**cst3 – Cystatin C (amyloid angiopathy and cerebral hemorrhage) in Danio rerio**

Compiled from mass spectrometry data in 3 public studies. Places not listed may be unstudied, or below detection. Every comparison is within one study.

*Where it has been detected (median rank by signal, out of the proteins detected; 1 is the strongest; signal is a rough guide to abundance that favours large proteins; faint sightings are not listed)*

• eye  #770 of 2700 (1 study)
• sperm  #3200 of 4700 (1 study)
• larva  #3600 of 6000 (1 study)